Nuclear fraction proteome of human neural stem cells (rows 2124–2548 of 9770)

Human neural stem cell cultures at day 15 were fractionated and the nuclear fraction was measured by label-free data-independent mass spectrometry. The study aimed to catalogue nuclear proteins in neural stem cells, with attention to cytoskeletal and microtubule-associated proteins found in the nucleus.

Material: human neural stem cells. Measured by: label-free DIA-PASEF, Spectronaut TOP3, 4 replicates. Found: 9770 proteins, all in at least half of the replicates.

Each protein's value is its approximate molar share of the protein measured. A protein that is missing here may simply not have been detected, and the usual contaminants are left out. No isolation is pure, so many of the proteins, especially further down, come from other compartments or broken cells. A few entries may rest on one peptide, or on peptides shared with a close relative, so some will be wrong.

SLC2A3; 88 ppm, known location: cell membrane and perikaryon
ATP2A1; 88 ppm, known location: endoplasmic reticulum and sarcoplasmic reticulum membrane
PSMD11; 88 ppm, known location: nucleus and cytoplasm
CUL3; 88 ppm, known location: nucleus and Golgi
RABL3; 88 ppm
AP1G1; 88 ppm, known location: Golgi and cytoplasmic vesicle
NPC2; 88 ppm, known location: secreted and endoplasmic reticulum
AGPAT1; 88 ppm, known location: endoplasmic reticulum
VTI1B; 88 ppm, known location: early endosome membrane and late endosome membrane
SLC7A5; 88 ppm, known location: apical cell membrane and cell membrane
TRIM27; 88 ppm, known location: nucleus and cytoplasm
MTX2; 88 ppm, known location: mitochondrion
SEC11A; 88 ppm, known location: endoplasmic reticulum
APEH; 87 ppm, known location: cytoplasm
PRR12; 87 ppm, known location: nucleus and postsynaptic density
ATM; 87 ppm, known location: nucleus and cytoplasmic vesicle
BRD9; 87 ppm, known location: nucleus
PLPP3; 87 ppm, known location: cell membrane and basolateral cell membrane
TMEM67; 87 ppm, known location: cell membrane and endoplasmic reticulum
ATP6V0D1; 87 ppm, known location: membrane and lysosome
NUCB1; 87 ppm, known location: Golgi and cytoplasm
FHL1; 87 ppm, known location: cytoplasm and nucleus
UCHL5; 87 ppm, known location: cytoplasm and nucleus
ZNF598; 87 ppm, known location: cytoplasm and cytosol
CFAP45; 87 ppm, known location: cytoplasm and cytoskeleton
EIF1; 87 ppm, known location: cytoplasm
PGM2L1; 87 ppm, known location: cytoplasm and cytosol
CTPS1; 87 ppm, known location: cytoplasm and cytosol
GGCX; 87 ppm, known location: endoplasmic reticulum
ZFP91; 86 ppm, known location: nucleus
GALC; 86 ppm, known location: lysosome
TIMELESS; 86 ppm, known location: nucleus and chromosome
CMTM3; 86 ppm, known location: membrane
VAMP3; 86 ppm, known location: early endosome membrane and recycling endosome membrane
WDR89; 86 ppm
ARB2A; 86 ppm, known location: nucleus and cytoplasm
ARPP19; 86 ppm, known location: cytoplasm
ERGIC1; 86 ppm, known location: endoplasmic reticulum and Golgi
ATP6V0A1; 86 ppm, known location: cytoplasmic vesicle and clathrin-coated vesicle membrane
MCRS1; 86 ppm, known location: nucleus and nucleolus
MRPL19; 86 ppm, known location: mitochondrion
CWF19L1; 86 ppm
STUB1; 86 ppm, known location: cytoplasm and nucleus
GLRX3; 86 ppm, known location: cytoplasm and cytosol
TPD52L2; 86 ppm
ZBTB33; 86 ppm, known location: nucleus and cytoplasm
MBD4; 86 ppm, known location: nucleus
TMEM231; 86 ppm, known location: cell projection and cilium membrane
UBR1; 85 ppm, known location: cytoplasm and cytosol
MRPL11; 85 ppm, known location: mitochondrion
NDUFAF2; 85 ppm, known location: mitochondrion
UQCRB; 85 ppm, known location: mitochondrion
KIF23; 85 ppm, known location: nucleus and cytoplasm
ARMC10; 85 ppm, known location: endoplasmic reticulum and mitochondrion
ZNF512B; 85 ppm, known location: nucleus
GMFB; 85 ppm
PLEC; 85 ppm, known location: cytoplasm and cytoskeleton
RHOT1; 85 ppm, known location: mitochondrion
VCAN; 85 ppm, known location: secreted and extracellular space
EYA3; 85 ppm, known location: cytoplasm and nucleus
LRRC41; 85 ppm
TFAP4; 85 ppm, known location: nucleus
LRRC8A; 85 ppm, known location: cell membrane and lysosome
SSBP2; 85 ppm, known location: nucleus
FKBP5; 85 ppm, known location: cytoplasm and nucleus
NTPCR; 85 ppm
HIRIP3; 85 ppm, known location: nucleus
POFUT1; 85 ppm, known location: endoplasmic reticulum
SLC12A7; 85 ppm, known location: cell membrane
ARL6IP6; 85 ppm, known location: nucleus
POLR1C; 85 ppm, known location: nucleus and nucleolus
AFG2B; 84 ppm, known location: cytoplasm and cytoskeleton
ATP13A1; 84 ppm, known location: endoplasmic reticulum
CMTR1; 84 ppm, known location: nucleus
ADRM1; 84 ppm, known location: cytoplasm and nucleus
FZD7; 84 ppm, known location: cell membrane and endosome membrane
EPG5; 84 ppm, known location: cytoplasm and perinuclear region
DYNC1LI1; 84 ppm, known location: cytoplasm and chromosome
MAP1A; 84 ppm, known location: cytoplasm and cytoskeleton
CHMP1B; 84 ppm, known location: cytoplasm and cytosol
CC2D1A; 84 ppm, known location: cytoplasm and nucleus
ARL2; 84 ppm, known location: mitochondrion and cytoplasm
PMPCA; 84 ppm, known location: mitochondrion
COL11A1; 84 ppm, known location: secreted and extracellular space
MLH1; 84 ppm, known location: nucleus and chromosome
GSPT1; 84 ppm
CPSF4; 84 ppm, known location: nucleus
EXT2; 84 ppm, known location: Golgi and endoplasmic reticulum
NUBP1; 84 ppm, known location: cytoplasm and nucleus
TAF8; 84 ppm, known location: nucleus and cytoplasm
INO80C; 84 ppm, known location: nucleus
GRHPR; 84 ppm
MBIP; 84 ppm, known location: nucleus and cytoplasm
UTP15; 84 ppm, known location: nucleus and nucleolus
CNOT1; 84 ppm, known location: cytoplasm and p-body
AKR1B1; 84 ppm, known location: cytoplasm
ZNF768; 83 ppm, known location: nucleus and chromosome
GRN; 83 ppm, known location: secreted and lysosome
SIX3; 83 ppm, known location: nucleus
PRKAR2A; 83 ppm, known location: cytoplasm and cell membrane
ATXN10; 83 ppm, known location: cytoplasm and perinuclear region
ANXA2; 83 ppm, known location: secreted and extracellular space
CSNK1D; 83 ppm, known location: cytoplasm and nucleus
INTS14; 83 ppm, known location: nucleus
GART; 83 ppm
FANCI; 83 ppm, known location: nucleus and cytoplasm
KANSL3; 83 ppm, known location: nucleus and mitochondrion
TCF25; 83 ppm, known location: nucleus and cytoplasm
MRPL47; 83 ppm, known location: mitochondrion
TMED2; 83 ppm, known location: cytoplasmic vesicle membrane and cytoplasmic vesicle
SEC23A; 83 ppm, known location: cytoplasmic vesicle and copii-coated vesicle membrane
OCIAD1; 83 ppm, known location: endosome
RSRC2; 83 ppm
MAGI1; 83 ppm, known location: cell junction and tight junction
MTX1; 83 ppm, known location: membrane and mitochondrion
TARS1; 83 ppm, known location: cytoplasm
TXNL4A; 83 ppm, known location: nucleus
WFS1; 83 ppm, known location: endoplasmic reticulum and cytoplasmic vesicle
MOB4; 83 ppm, known location: cytoplasm and perinuclear region
PPA1; 83 ppm, known location: cytoplasm
ZNF143; 83 ppm, known location: nucleus
SGTA; 82 ppm, known location: cytoplasm and nucleus
MRPS9; 82 ppm, known location: mitochondrion
BEND3; 82 ppm, known location: nucleus and nucleolus
PEX14; 82 ppm, known location: peroxisome
SKIL; 82 ppm
CD63; 82 ppm, known location: cell membrane and lysosome
IKBIP; 82 ppm, known location: endoplasmic reticulum
PTPN13; 82 ppm, known location: cytoplasm and cytoskeleton
ERMP1; 82 ppm, known location: endoplasmic reticulum
TPBG; 82 ppm, known location: cell membrane
PGLS; 82 ppm, known location: cytoplasm
SOX21; 82 ppm, known location: nucleus
NAA40; 82 ppm, known location: cytoplasm and nucleus
KDM2B; 82 ppm, known location: nucleus and nucleolus
PRRC2A; 82 ppm, known location: cytoplasm and nucleus
YARS1; 82 ppm, known location: cytoplasm and nucleus
TM9SF3; 82 ppm, known location: membrane
SACM1L; 82 ppm, known location: endoplasmic reticulum and Golgi
MRPL23; 82 ppm, known location: mitochondrion
MYO18A; 82 ppm, known location: Golgi and cytoplasm
KIRREL1; 82 ppm, known location: cell membrane
RO60; 82 ppm, known location: cytoplasm
VPS45; 81 ppm, known location: Golgi and endosome membrane
ZW10; 81 ppm, known location: cytoplasm and endoplasmic reticulum
PPP6R2; 81 ppm, known location: cytoplasm
NPTN; 81 ppm, known location: cell membrane and postsynaptic density
GREB1L; 81 ppm, known location: membrane
AHDC1; 81 ppm, known location: nucleus and chromosome
ING1; 81 ppm, known location: nucleus
NCALD; 81 ppm
MYO9B; 81 ppm, known location: cytoplasm and cell cortex
RGMA; 81 ppm, known location: cell membrane
PRMT5; 81 ppm, known location: cytoplasm and nucleus
ARHGEF17; 81 ppm
PCDHA4; 81 ppm, known location: cell membrane
UTRN; 81 ppm, known location: postsynaptic cell membrane and cytoplasm
OGA; 81 ppm, known location: nucleus and cytoplasm
RMDN1; 81 ppm, known location: cytoplasm and cytoskeleton
AATF; 81 ppm, known location: nucleus and nucleolus
BARD1; 81 ppm, known location: nucleus
ECH1; 81 ppm, known location: mitochondrion and peroxisome
CXXC4; 81 ppm, known location: cytoplasm
LNPK; 81 ppm, known location: endoplasmic reticulum
CYFIP1; 81 ppm, known location: cytoplasm and perinuclear region
FOXK2; 80 ppm, known location: nucleus and cytoplasm
CYRIB; 80 ppm, known location: membrane and mitochondrion
MFSD10; 80 ppm, known location: nucleus and cell membrane
HK1; 80 ppm, known location: mitochondrion and cytoplasm
PRIM2; 80 ppm
SLC39A6; 80 ppm, known location: cell membrane and cell projection
ATP6V1A; 80 ppm, known location: cytoplasm and cytosol
RBM33; 80 ppm, known location: nucleus and cytoplasm
VBP1; 80 ppm, known location: cytoplasm and nucleus
SLC4A7; 80 ppm, known location: basolateral cell membrane and apical cell membrane
TOM1; 80 ppm, known location: cytoplasm and endosome membrane
WDFY1; 80 ppm, known location: early endosome
ACAD9; 80 ppm, known location: mitochondrion
SAP30; 80 ppm, known location: nucleus
NEMP1; 80 ppm, known location: nucleus
ACTR6; 80 ppm, known location: cytoplasm and cytoskeleton
TUBA1C; 80 ppm, known location: cytoplasm and cytoskeleton
TNKS1BP1; 80 ppm, known location: nucleus and cytoplasm
ANAPC15; 80 ppm
RRP15; 80 ppm
ATP6V1D; 80 ppm, known location: membrane and cytoplasmic vesicle
ATP5MK; 80 ppm, known location: mitochondrion
LSM14B; 79 ppm, known location: cytoplasm and cytoplasmic ribonucleoprotein granule
CRACD; 79 ppm, known location: cytoplasm and cytosol
UBN2; 79 ppm
SH3BGRL2; 79 ppm, known location: nucleus
RAB23; 79 ppm, known location: cell membrane and cytoplasm
CNPY3; 79 ppm, known location: endoplasmic reticulum
FAHD1; 79 ppm, known location: mitochondrion and cytoplasm
GPAA1; 79 ppm, known location: endoplasmic reticulum
KRI1; 79 ppm
ATAD2; 79 ppm, known location: nucleus
PNPT1; 79 ppm, known location: cytoplasm and mitochondrion
ANAPC5; 79 ppm, known location: nucleus and cytoplasm
SPIN1; 79 ppm, known location: nucleus and nucleolus
ZNF140; 79 ppm, known location: nucleus
AKAP8; 79 ppm, known location: nucleus and nucleolus
APOO; 79 ppm, known location: mitochondrion and secreted
LSR; 79 ppm, known location: cell membrane and cell junction
DNAJC13; 79 ppm, known location: early endosome and early endosome membrane
MEX3A; 79 ppm, known location: cytoplasm and nucleus
TCF12; 79 ppm, known location: nucleus
TXNRD1; 79 ppm, known location: cytoplasm and nucleus
BCL2L13; 79 ppm, known location: mitochondrion and nucleus
ERGIC3; 79 ppm, known location: endoplasmic reticulum and Golgi
PHF5A; 79 ppm, known location: nucleus
FABP5; 78 ppm, known location: cytoplasm and nucleus
TLE3; 78 ppm, known location: nucleus
ARL8B; 78 ppm, known location: late endosome membrane and lysosome
NSMCE1; 78 ppm, known location: nucleus and chromosome
CEPT1; 78 ppm, known location: endoplasmic reticulum and nucleus
NOVA1; 78 ppm, known location: nucleus
CYFIP2; 78 ppm, known location: cytoplasm and nucleus
PDCD5; 78 ppm
PIN1; 78 ppm, known location: nucleus and cytoplasm
PSMA5; 78 ppm, known location: cytoplasm and nucleus
EMSY; 78 ppm, known location: nucleus
ADGRL3; 78 ppm, known location: cell membrane and postsynaptic cell membrane
NIFK; 78 ppm, known location: nucleus and nucleolus
NSUN5; 78 ppm, known location: nucleus and nucleolus
BCORL1; 78 ppm, known location: nucleus
BIRC5; 78 ppm, known location: cytoplasm and nucleus
IQGAP1; 78 ppm, known location: cell membrane and nucleus
BMI1; 78 ppm, known location: nucleus and cytoplasm
CIAPIN1; 77 ppm, known location: cytoplasm and nucleus
DECR1; 77 ppm, known location: mitochondrion
NNT; 77 ppm, known location: mitochondrion
ILK; 77 ppm, known location: cell junction and focal adhesion
LENG1; 77 ppm
DHRS7; 77 ppm, known location: endoplasmic reticulum
TM9SF4; 77 ppm, known location: membrane and Golgi
PNISR; 77 ppm, known location: nucleus
SHISA2; 77 ppm, known location: endoplasmic reticulum
SNTB2; 77 ppm, known location: membrane and cytoplasmic vesicle
PSMD6; 77 ppm
POLD3; 77 ppm, known location: cytoplasm and nucleus
GDPD1; 77 ppm, known location: cytoplasm and membrane
SLC37A4; 77 ppm, known location: endoplasmic reticulum
SHROOM3; 77 ppm, known location: cell junction and adherens junction
MRPS2; 77 ppm, known location: mitochondrion
ANXA1; 77 ppm, known location: nucleus and cytoplasm
HIGD2A; 76 ppm, known location: mitochondrion
PI4KA; 76 ppm, known location: cytoplasm and cell membrane
SLC29A1; 76 ppm, known location: basolateral cell membrane and apical cell membrane
PPIF; 76 ppm, known location: mitochondrion
GADD45GIP1; 76 ppm, known location: mitochondrion and nucleus
ZNF146; 76 ppm, known location: nucleus
HSD17B7; 76 ppm, known location: endoplasmic reticulum
COPS5; 76 ppm, known location: cytoplasm and cytosol
SF3B5; 76 ppm, known location: nucleus
PSMB4; 76 ppm, known location: cytoplasm and nucleus
SRSF12; 76 ppm, known location: nucleus
ATP2B4; 76 ppm, known location: cell membrane and cell projection
WDHD1; 76 ppm, known location: nucleus and nucleoplasm
RPL10; 76 ppm, known location: cytoplasm
LIN9; 76 ppm, known location: nucleus and nucleoplasm
ARMCX3; 76 ppm, known location: mitochondrion and cytoplasm
PMPCB; 76 ppm, known location: mitochondrion
PSMD14; 75 ppm
NUMB; 75 ppm, known location: cell membrane and endosome membrane
NME6; 75 ppm
MYO9A; 75 ppm, known location: membrane and cytoplasm
TOR1AIP2; 75 ppm, known location: endoplasmic reticulum and nucleus
PTPRF; 75 ppm, known location: membrane
GALNT1; 75 ppm, known location: Golgi and secreted
ARPC1B; 75 ppm, known location: cytoplasm and cytoskeleton
PRDX4; 75 ppm, known location: cytoplasm and endoplasmic reticulum
SIN3B; 75 ppm, known location: nucleus
URB2; 75 ppm, known location: nucleus and nucleolus
SUGT1; 75 ppm, known location: cytoplasm and nucleus
PRDM2; 75 ppm, known location: nucleus
COPS8; 75 ppm, known location: cytoplasm and nucleus
THAP4; 75 ppm, known location: cytoplasm and nucleus
EIF3I; 75 ppm, known location: cytoplasm
MAX; 75 ppm, known location: nucleus and cell projection
KIAA1671; 75 ppm
SUPT4H1; 75 ppm, known location: nucleus
KDM4B; 75 ppm, known location: nucleus
ATP6AP2; 75 ppm, known location: endoplasmic reticulum and lysosome
KIF20B; 75 ppm, known location: nucleus and cytoplasm
CAMLG; 75 ppm, known location: endoplasmic reticulum
UBE2K; 75 ppm, known location: cytoplasm
ZNF189; 75 ppm, known location: nucleus
PTMS; 75 ppm
SEC62; 74 ppm, known location: endoplasmic reticulum
TWF1; 74 ppm, known location: cytoplasm and cytoskeleton
ZNF740; 74 ppm, known location: nucleus
COPS6; 74 ppm, known location: nucleus and cytoplasm
SKP2; 74 ppm, known location: cytoplasm and nucleus
DACH2; 74 ppm, known location: nucleus
CFAP20; 74 ppm, known location: nucleus and cytoplasm
TUT4; 74 ppm, known location: nucleus and cytoplasm
ACP1; 74 ppm, known location: cytoplasm
LYPLA1; 74 ppm, known location: cytoplasm and cell membrane
MRPS34; 74 ppm, known location: mitochondrion
PAK1IP1; 74 ppm, known location: nucleus and nucleolus
TAF5; 74 ppm, known location: nucleus
GDI1; 74 ppm, known location: cytoplasm and Golgi
RSBN1; 74 ppm, known location: nucleus
MRPL46; 74 ppm, known location: mitochondrion
NDUFA13; 74 ppm, known location: mitochondrion and nucleus
COPE; 74 ppm, known location: cytoplasm and Golgi
ATP11A; 74 ppm, known location: cell membrane and early endosome
BEND5; 74 ppm
MPZL1; 74 ppm, known location: membrane
GABPB1; 73 ppm, known location: nucleus
CELSR1; 73 ppm, known location: cell membrane
UBE2V1; 73 ppm, known location: nucleus
EPHB6; 73 ppm, known location: membrane and secreted
ZBTB43; 73 ppm, known location: nucleus
YES1; 73 ppm, known location: cell membrane and cytoplasm
BRCA1; 73 ppm, known location: nucleus and chromosome
OTUB1; 73 ppm, known location: cytoplasm
CENPH; 73 ppm, known location: nucleus and chromosome
MCU; 73 ppm, known location: mitochondrion
NME2; 73 ppm, known location: cytoplasm and cell projection
GNL2; 73 ppm, known location: nucleus and nucleolus
GOLGA7; 73 ppm, known location: Golgi
CCDC144A; 72 ppm
UHRF2; 72 ppm, known location: nucleus and chromosome
FAF2; 72 ppm, known location: cytoplasm and lipid droplet
ATF1; 72 ppm, known location: nucleus
TMED4; 72 ppm, known location: endoplasmic reticulum
CMBL; 72 ppm, known location: cytoplasm and cytosol
RSRC1; 72 ppm, known location: nucleus and cytoplasm
PPIP5K2; 72 ppm, known location: cytoplasm and cytosol
FOXK1; 72 ppm, known location: nucleus and cytoplasm
PIK3C2A; 72 ppm, known location: cell membrane and cytoplasmic vesicle
MND1; 72 ppm, known location: nucleus
TLN1; 72 ppm, known location: cell projection and ruffle membrane
CDKN1A; 72 ppm, known location: cytoplasm and nucleus
ALG3; 72 ppm, known location: endoplasmic reticulum
LASP1; 72 ppm, known location: cytoplasm and cell cortex
TMEM126A; 72 ppm, known location: mitochondrion
HAT1; 72 ppm, known location: nucleus and mitochondrion
ZHX2; 72 ppm, known location: nucleus
SNX9; 72 ppm, known location: cytoplasmic vesicle membrane and cell membrane
SBDS; 72 ppm, known location: cytoplasm and nucleus
KANSL2; 72 ppm, known location: nucleus and mitochondrion
TMEM123; 72 ppm, known location: membrane
SUPT3H; 72 ppm, known location: nucleus
CYSTM1; 72 ppm, known location: membrane
IGDCC3; 72 ppm, known location: membrane
NPC1; 71 ppm, known location: late endosome membrane and lysosome
UNG; 71 ppm, known location: mitochondrion and nucleus
DNAJB4; 71 ppm, known location: cytoplasm and cell membrane
NDUFS7; 71 ppm, known location: mitochondrion
MRPL37; 71 ppm, known location: mitochondrion
MRPL38; 71 ppm, known location: mitochondrion
SIPA1; 71 ppm, known location: nucleus and cytoplasm
CLPTM1L; 71 ppm, known location: endoplasmic reticulum
ALCAM; 71 ppm, known location: cell membrane and cell projection
TPP2; 71 ppm, known location: cytoplasm and nucleus
RHBDD2; 71 ppm, known location: Golgi
SUDS3; 71 ppm, known location: nucleus
GTPBP8; 71 ppm
AARS1; 71 ppm, known location: cytoplasm and nucleus
SRP54; 71 ppm, known location: nucleus and cytoplasm
PSMD12; 71 ppm
PPAN; 71 ppm, known location: nucleus and nucleolus
CAD; 71 ppm, known location: cytoplasm and nucleus
CDC37; 71 ppm, known location: cytoplasm
SP2; 71 ppm, known location: nucleus
MAP1LC3A; 71 ppm, known location: cytoplasmic vesicle and autophagosome membrane
URB1; 71 ppm, known location: nucleus and nucleolus
OCLN; 71 ppm, known location: cell membrane and cell junction
TDP2; 70 ppm, known location: nucleus and pml body
BRIP1; 70 ppm, known location: nucleus and cytoplasm
C1orf174; 70 ppm, known location: nucleus
COQ9; 70 ppm, known location: mitochondrion
MOV10; 70 ppm, known location: cytoplasm and p-body
SRFBP1; 70 ppm, known location: cytoplasm and perinuclear region
MAT2B; 70 ppm
PPID; 70 ppm, known location: cytoplasm and nucleus
UFC1; 70 ppm
UBE2V2; 70 ppm
ARID4A; 70 ppm, known location: nucleus
NDUFA3; 70 ppm, known location: mitochondrion
INTS13; 70 ppm, known location: nucleus and cytoplasm
TTC13; 70 ppm
MAPK3; 70 ppm, known location: cytoplasm and nucleus
CHMP6; 70 ppm, known location: endomembrane system and endosome membrane
PPME1; 70 ppm
CDC42BPB; 70 ppm, known location: cytoplasm and cell membrane
ARHGAP35; 70 ppm, known location: cytoplasm and cytoskeleton
PHIP; 70 ppm, known location: nucleus
PINLYP; 70 ppm, known location: secreted
NAA10; 70 ppm, known location: cytoplasm and nucleus
SCAMP4; 70 ppm, known location: membrane
TAF12; 70 ppm, known location: nucleus
NUDT5; 70 ppm, known location: nucleus
ARF6; 70 ppm, known location: cytoplasm and cytosol
CTSC; 70 ppm, known location: lysosome
PSMC5; 70 ppm, known location: cytoplasm and nucleus
CEP290; 70 ppm, known location: cytoplasm and cytoskeleton
SOAT1; 70 ppm, known location: endoplasmic reticulum
GALNT2; 70 ppm, known location: Golgi and secreted
AP1M1; 70 ppm, known location: Golgi and cytoplasmic vesicle
MGST3; 70 ppm, known location: mitochondrion
SNX12; 70 ppm, known location: membrane
MFAP2; 70 ppm, known location: secreted and extracellular space
DDX3Y; 69 ppm, known location: cytoplasm and nucleus
XPR1; 69 ppm, known location: cell membrane
RAB3D; 69 ppm, known location: cell membrane
TXLNA; 69 ppm
SPECC1; 69 ppm, known location: nucleus and membrane
AKAP12; 69 ppm, known location: cytoplasm and cell cortex
TYRO3; 69 ppm, known location: cell membrane
NEDD1; 69 ppm, known location: cytoplasm and cytoskeleton
STX8; 69 ppm, known location: membrane
RNF40; 69 ppm, known location: nucleus
ASF1A; 69 ppm, known location: nucleus and chromosome
RHOB; 69 ppm, known location: late endosome membrane and cell membrane
PIAS2; 69 ppm, known location: nucleus and pml body
OTX1; 69 ppm, known location: nucleus
SELENON; 69 ppm, known location: endoplasmic reticulum
COPS7B; 69 ppm, known location: cytoplasm and nucleus
APBA2; 69 ppm
TNPO3; 69 ppm, known location: nucleus and cytoplasm
CHMP1A; 69 ppm, known location: cytoplasm and endosome membrane